## Dmel\CG31789, LP09219p, Drosophila melanogaster

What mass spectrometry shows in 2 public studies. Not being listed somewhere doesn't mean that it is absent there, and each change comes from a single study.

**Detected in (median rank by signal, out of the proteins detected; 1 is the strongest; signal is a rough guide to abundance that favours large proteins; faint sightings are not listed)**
  midgut; no. 510 of 2400 (1 study)

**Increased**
  POLγ exonuclease-deficient mtDNA mutator vs tamas wild-type control [fat body of third instar Drosophila melanogaster larvae]: 5.7x (n=4)
  POLγ exonuclease-deficient mtDNA mutator vs tamas wild-type control [whole third instar Drosophila melanogaster larvae]: 2x (n=4)

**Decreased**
  0 h RPF vs -4 h RPF [midguts of w1118 Drosophila melanogaster animals]: 4.7x (n=4)